**Hemin**

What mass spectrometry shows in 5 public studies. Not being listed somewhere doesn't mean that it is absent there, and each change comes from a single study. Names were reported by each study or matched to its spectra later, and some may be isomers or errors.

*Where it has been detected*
feces (Homo sapiens) — 1 study
blood (Homo sapiens) — 1 study
blood CD8+ T cells (Mus musculus) — 1 study
blood serum (Mus musculus) — 1 study
cultured cells (Veillonella parvula) — 1 study
feces (microbial community with Homo sapiens) — 1 study

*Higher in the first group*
Veillonella parvula cells grown anaerobically in SK medium; lactate plus nitrate vs lactate alone: 6.2x (n=3)

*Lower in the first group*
feces of infants and young children; age 2 months vs birth: 3.6x (n=40)
feces of infants and young children; age 6 months vs birth: 3.2x (n=40)
feces of infants and young children; age 24 months vs birth: 6.2x (n=40)